**Mus musculus Cip2a – Protein CIP2A [Q8BWY9]**

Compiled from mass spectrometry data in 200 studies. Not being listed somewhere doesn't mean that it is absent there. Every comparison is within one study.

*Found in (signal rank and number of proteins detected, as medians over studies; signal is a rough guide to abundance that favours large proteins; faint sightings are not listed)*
- B16-F10 cells | no. 360 of 7400 (1 study)
- MH22a cells | no. 410 of 6300 (1 study)
- B cells | no. 700 of 7500 (1 study)
- spermatocytes | no. 970 of 7000 (1 study)
- ML-1 cells | no. 970 of 7000 (1 study)
- NSC-34 cells | no. 940 of 6300 (1 study)
- late 1-cell embryo | no. 930 of 5200 (2 studies, 820 to 1000)
- MEF cells | no. 930 of 5100 (1 study)
- N9 microglia | no. 1100 of 6300 (1 study)
- late 2-cell embryo | no. 1000 of 5200 (2 studies, 980 to 1000)
- B16 cells | no. 1100 of 5600 (1 study)
- MII oocytes | no. 1100 of 5200 (3 studies, 810 to 1400)
- embryo head | no. 1300 of 7400 (1 study)
- germinal vesicle oocytes | no. 940 of 3800 (2 studies, 920 to 970)
- embryo | no. 1200 of 5400 (2 studies, 990 to 1400)
- CLU177 cells | no. 1100 of 4100 (1 study)
- spermatogonia | no. 1400 of 5900 (2 studies, 1000 to 1800)
- lung adenocarcinoma cells | no. 1400 of 5500 (1 study)
- head | no. 1500 of 5800 (1 study)
- E0771 cells | no. 1600 of 6000 (1 study)
- Th2 cells | no. 1700 of 7200 (2 studies, 1300 to 2100)
- MIN6 cells | no. 1900 of 8300 (1 study)
- immortalized macrophages | no. 1500 of 4900 (1 study)
- 8-cell embryo | no. 1300 of 3900 (2 studies, 1000 to 1600)
- neocortex | no. 1500 of 5100 (1 study)
- Th17 cells | no. 1700 of 6000 (1 study)
- Pfa1 cells | no. 1400 of 4100 (1 study)
- granulosa cells | no. 1300 of 3200 (1 study)
- CGR8 cells | no. 1800 of 6000 (1 study)
- spinal cord neural stem cells | no. 1700 of 5400 (1 study)
- embryonic stem cells | no. 1700 of 5200 (21 studies, middle half 1600 to 1800)
- somites | no. 2000 of 7500 (1 study)
- MPC3 cells | no. 1200 of 2500 (1 study)
- Pfa1 embryonic fibroblasts | no. 1300 of 2800 (1 study)
- morula | no. 1600 of 4300 (2 studies, 1200 to 2000)
- anterior presomitic mesoderm | no. 2100 of 7500 (1 study)
- cytotoxic T cells | no. 2000 of 6600 (5 studies, 1600 to 2300)
- round spermatids | no. 2100 of 7000 (1 study)
- NIH-3T3 cells | no. 2000 of 6200 (4 studies, 1400 to 3100)
- full-grown oocytes | no. 1400 of 3200 (2 studies, 1200 to 1700)
- posterior presomitic mesoderm | no. 2200 of 7400 (1 study)
- T cells | no. 2100 of 6800 (2 studies, 2000 to 2200)
- embryonic fibroblasts | no. 2100 of 6400 (20 studies, middle half 1300 to 2600)
- MutuDC cells | no. 2100 of 6400 (1 study)
- bone marrow pro/pre-B cells | no. 1700 of 4200 (1 study)
- mini-oocytes | no. 2100 of 6000 (1 study)
- Ba/F3 cells | no. 2000 of 5300 (2 studies, 1600 to 2300)
- oocytes | no. 1200 of 2000 (7 studies, 400 to 2400)
- reticulocytes | no. 1400 of 2700 (1 study)
- bone marrow inflammatory monocytes | no. 2200 of 6700 (1 study)
- cortical astrocytes | no. 2200 of 6500 (1 study)
- 1-cell embryo | no. 1400 of 2500 (1 study)
- blood progenitor cells | no. 2500 of 8300 (1 study)
- LM3 cells | no. 2100 of 5800 (1 study)
- lymph node T cells | no. 2300 of 7000 (1 study)
- metaphase II oocytes | no. 1100 of 1600 (1 study)
- gastruloids | no. 2000 of 5000 (1 study)
- pluripotent stem cells | no. 2400 of 7000 (1 study)
- LLC cells | no. 2200 of 5500 (1 study)
- CD8+ T cells | no. 2400 of 6700 (11 studies, middle half 2100 to 3300)
- colon epithelial cells | no. 2300 of 6200 (2 studies, 1200 to 3500)
- muscle satellite cells | no. 1600 of 2700 (1 study)
- pre-B cells | no. 1700 of 3100 (1 study)
- activated splenocytes | no. 2200 of 5000 (1 study)
- embryonic cerebral cortex | no. 2600 of 6200 (2 studies, 1600 to 3600)
- C2C12 cells | no. 2800 of 7200 (1 study)
- 2-cell embryo | no. 1600 of 2200 (1 study)
- GT1-7 cells | no. 2000 of 3700 (1 study)
- bone marrow-derived macrophages | no. 2800 of 7100 (4 studies, 1600 to 4100)
- bone marrow | no. 3000 of 7600 (2 studies, 2900 to 3200)
- testis | no. 3100 of 7800 (4 studies, 2300 to 4900)
- spinal cord stem cell cultures | no. 3100 of 7700 (1 study)
- tenocytes | no. 2800 of 6200 (1 study)
- Hepa 1-6 cells | no. 3200 of 7800 (1 study)
- γδT17 cells | no. 2800 of 6100 (1 study)
- IMG microglial cells | no. 3200 of 7700 (2 studies, 2300 to 4100)
- mIMCD-3 cells | no. 2600 of 5100 (2 studies, 2100 to 3100)
- muscle stem cells | no. 3000 of 6900 (1 study)
- femur | no. 2900 of 6200 (1 study)
- CD4+ T cells | no. 3000 of 6600 (4 studies, 2600 to 3700)
- fibroblasts | no. 3000 of 6400 (2 studies, 2400 to 3600)
- hematopoietic progenitor cells | no. 3100 of 6600 (1 study)
- forearm bone | no. 3100 of 6400 (1 study)
- mast cells | no. 3100 of 6600 (1 study)
- thymus | no. 3400 of 7800 (3 studies, 2200 to 3600)
- BV-2 cells | no. 3200 of 6200 (3 studies, 3000 to 4200)
- macrophages | no. 3000 of 5500 (2 studies, 2900 to 3100)
- T-cell blasts | no. 2600 of 4100 (1 study)
- pelvis | no. 3200 of 6100 (1 study)
- Neuro-2a cells | no. 3500 of 7200 (2 studies, 2900 to 4100)
- bone marrow monocytes | no. 2700 of 4100 (1 study)
- cortical GFP-negative cells | no. 2900 of 4700 (1 study)
- spleen | no. 3700 of 7500 (5 studies, 2700 to 5500)
- BMA3.1A7 cells | no. 3200 of 5500 (1 study)
- RAW264.7 cells | no. 3200 of 5300 (3 studies, 470 to 3300)
- cardiac outflow tract | no. 3500 of 6200 (1 study)
- pancreatic cancer organoids | no. 3200 of 5100 (1 study)
- Hoxb8 progenitor cells | no. 3200 of 4800 (1 study)
- pancreatic epithelial cells | no. 3400 of 5400 (1 study)
- AML cells | no. 3500 of 5600 (1 study)
- immortalized bone marrow-derived macrophages | no. 3800 of 6300 (1 study)
- small cell lung cancer cells | no. 3600 of 5700 (1 study)
- pancreatic cancer cells | no. 4100 of 7100 (1 study)
- J774A.1 cells | no. 3900 of 5900 (1 study)
- striatum | no. 4600 of 7800 (1 study)
- colon | no. 5000 of 9400 (2 studies, 4300 to 5800)
- ovary | no. 5500 of 7900 (1 study)
- hepatoma cells | no. 5900 of 8600 (1 study)

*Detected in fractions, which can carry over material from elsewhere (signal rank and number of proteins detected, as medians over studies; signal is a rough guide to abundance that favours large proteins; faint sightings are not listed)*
- astrocytes, culture medium | no. 630 of 3400 (1 study)
- stem cells, chromatin | no. 1200 of 4300 (1 study)
- bone marrow, cytoplasm | no. 2200 of 8000 (1 study)
- C2C12 cells, cytoplasm | no. 2000 of 6900 (1 study)

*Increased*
- anti-CD40 + IL-4 (40 h) vs naive, in B cells purified from lymph nodes of adult C57BL/6 mice: quantified only in CD40 + IL-4 (n=3)
- anti-IgM (40 h) vs naive, in B cells purified from lymph nodes of adult C57BL/6 mice: quantified only in IgM (n=3)
- anti-IgM + anti-CD40 (40 h) vs naive, in B cells purified from lymph nodes of adult C57BL/6 mice: quantified only in IgM + CD40 (n=3)
- anti-IgM + anti-CD40 + IL-4 (40 h) vs naive, in B cells purified from lymph nodes of adult C57BL/6 mice: quantified only in IgM + CD40 + IL-4 (n=3)
- anti-IgM + IL-4 (40 h) vs naive, in B cells purified from lymph nodes of adult C57BL/6 mice: quantified only in IgM + IL-4 (n=3)
- Candida albicans infection (5 days) vs PBS injection, in flow-sorted bone marrow neutrophils of adult mice: 3.7× (n=3)
- CD3/CD28 stimulation for 48 h vs not stimulated, Foxk1 knockout, in CD8+ T cells from wild-type mice: quantified only in KO 48 h (n=4)
- wild-type Citrobacter rodentium infection vs uninfected, in intestinal epithelial cells isolated from the colon of mice: 2.1× (n=2)
- liver-specific Uox knockout vs control, in kidney of mice with hepatocyte-specific Uox deletion and control mice: quantified only in Uox cko (n=6)
- tirapazamine-resistant subline (kept in 5 µM tirapazamine) vs parental line, in mouse MH22a hepatoma cells: 1.7× (n=3)
- valinomycin vs vehicle, in mouse NIH-3T3 fibroblasts: quantified only in Valinomycin (n=3)
- postnatal day 5 vs day 2, in oocytes isolated from mouse ovaries: 2.7× (n=6)

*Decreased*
- Eif4a1 knockout vs wild type, in splenic B cells from Cd23-cre mice activated for 24 h on CD40L-expressing feeder cells with IL-4: 3× (n=3)
- Myc knockout vs control, in splenic follicular B cells from mice, sorted and activated in culture with anti-IgM and IL-4 for 24 h: 3.1× (n=3)
- quizartinib (24 h) vs untreated, in mouse Ba/F3 cells expressing FLT3-ITD with the insertion in the juxtamembrane domain: 2× (n=4)
- blastocyst vs full-grown oocyte, in blastocysts from C57BL/6J female x PWK/PhJ male mice, cultured in vitro from 8-cell embryos vs full-grown oocytes of C57BL/6J female mice: 22× (n=2)
- Compound 27 Elovl1 inhibitor (7 days) vs vehicle, in membrane fraction of bone marrow cells from INR leukemic mice co-cultured with bone marrow endothelial cells: 1.8× (n=3)
- Acly shRNA knockdown vs control, in mouse C3H10T1/2 cells: 1.7× (n=3)
- SGC-0946 vs DMSO, in mouse CD8 T cells activated and expanded in culture for 8 days: 1.6× (n=4)
- Usp30 knockout vs wild type, IL-2 maintained, in in vitro activated cytotoxic T lymphocytes from mouse, maintained in IL-2: 1.6× (n=4)
- Usp30 knockout vs wild type, both restimulated with anti-CD3 for 4.5 h plus cycloheximide, in in vitro activated cytotoxic T lymphocytes from mouse, maintained in IL-2: 1.6× (n=4)
- CYLD-deficient vs wild-type, day 3 of reprogramming, in mouse embryonic fibroblasts and early iPSC colonies during reprogramming with Yamanaka factors: 1.7× (n=3)
- Ctu1 knockout vs control, both with 50 nM rapamycin, in mouse EPP2 pancreatic cancer cells with doxycycline-induced Cas9: 1.9× (n=5)
- Elp3 knockout vs control, both with 50 nM rapamycin, in mouse EPP2 pancreatic cancer cells with doxycycline-induced Cas9: 2× (n=5)
- 50 nM rapamycin (40 h) vs DMSO in Ctu1 knockout cells, in mouse EPP2 pancreatic cancer cells with doxycycline-induced Cas9: 1.7× (n=5)
- 50 nM rapamycin (40 h) vs DMSO in Elp3 knockout cells, in mouse EPP2 pancreatic cancer cells with doxycycline-induced Cas9: 1.6× (n=5)
- 6-AN/Cys@ZIF-8 (24 h) vs untreated, in mouse Hepa1-6 hepatoma cells: 2.5× (n=4)
- day 4 neutrophils vs day 0 progenitors, control cells, in neutrophils differentiated from mouse Hoxb8 cells for 4 days vs mouse Hoxb8 cell-derived progenitors, before differentiation: 2× (n=3)
- differentiated enterocyte-like state (Wnt inhibition with IWP-2) vs crypt-like state (Wnt stimulation with CHIR99021), in mini-gut organoids grown from mouse Lgr5+ intestinal stem cells in Matrigel: quantified only in crypt-like (n=3)
- differentiated (Wnt inhibition, IWP-2) vs crypt-like (Wnt stimulation, CHIR99021), in mini-gut organoids grown in Matrigel from mouse Lgr5+ intestinal stem cells: quantified only in Crypt-like (n=3)
- Mycobacterium tuberculosis infection (MOI 5, 24 h) vs uninfected, in J774.2 mouse macrophage cells: 2.4× (n=3)
- 32 °C vs 37 °C, both in 350 mOsm/l medium, in quiescent primary lung fibroblasts from mice, grown to confluence in culture: 1.6× (n=2)
- IL-4 vs untreated, in cultured primary mouse mast cells: 1.7× (n=4)
- IgE and IL-4 vs untreated, in cultured primary mouse mast cells: 2.7× (n=4)
- IgE and IL-33 vs untreated, in cultured primary mouse mast cells: 2.1× (n=4)
- IL-4 and IL-33 vs untreated, in cultured primary mouse mast cells: 2.2× (n=4)
- IgE, IL-4 and IL-33 vs untreated, in cultured primary mouse mast cells: 2.6× (n=4)
- osmotic stress (sucrose 450 mosm/L, 24 h) vs control medium, both mock transfected, in mouse embryonic fibroblast (MEF) cells: 1.9× (n=5)
- osmotic stress (sucrose 450 mosm/L, 24 h) vs control medium, both Bpgm knockdown, in mouse embryonic fibroblast (MEF) cells: 1.9× (n=5)
- lean-mouse adipocyte EVs (SEC) vs vehicle, in SILAC heavy-labelled mouse MIN6 insulinoma cells: 1.5× (n=4)
- CpG vs mock, in MutuDC dendritic cell line from mouse: 1.6× (n=3)
- E15.5 vs E14, in neocortex lysate of CD-1 mice: 2.1× (n=3)
- valinomycin with oleic acid vs valinomycin alone, in mouse NIH-3T3 fibroblasts: quantified only in Valinomycin (n=3)
- LPS vs untreated, in ROSA control knockout cells, in RAW264.7-Dox-Cas9 mouse macrophage cells with Cas9 induced by doxycycline: 1.9× (n=3)
- 4 weeks vs 1 week of age, in spleen of C57BL/6J mice: 1.9× (n=10)
- fluvastatin pre-treatment vs none, both LPS + IL-4 in normal medium, in splenic B cells from adult C57BL/6J mice: 4× (n=4)
- fluvastatin pre-treatment vs none, both LPS + IL-4 in cholesterol-free medium, in splenic B cells from adult C57BL/6J mice: 14× (n=4)
- Stra8-Cre Rnu11 (U11 snRNA) knockout vs control, in testes of postnatal day 14 mice: 2× (n=3)

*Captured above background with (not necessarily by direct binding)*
- 3XFLAG-TAZ pull-down vs 3XFLAG-Ruby pull-down, in anti-FLAG pull-downs from conditionally immortalized mouse podocytes (hsMPs) expressing 3XFLAG-tagged protein: quantified only in TAZ bait (n=5)

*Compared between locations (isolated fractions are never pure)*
- MoVes vs large EVs, in extracellular vesicles from mouse 4T1 breast cancer cells: 5.1× lower (n=3)
- thymus vs spleen, in Mus musculus: quantified only in thymus (n=3)

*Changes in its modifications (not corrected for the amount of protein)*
- S899 phosphorylation (Q8BWY9): Fgfr2 lacking exon 18 overexpression vs GFP, in mouse NMuMG mammary epithelial cells stably expressing the indicated construct: 2.2× lower (n=4)
- T586 phosphorylation (Q8BWY9): HBSS starvation (1 h) vs fed DMEM, in ULK1-re-expressing cells, in ULK1/ULK2 double knockout mouse embryonic fibroblasts: 2.1× higher (n=5)
- T902 phosphorylation (Q8BWY9): day 3 vs day 1 after plating, wild-type Erk1, in mouse NIH3T3 cell clones stably expressing human Erk1: 3.2× higher (n=3)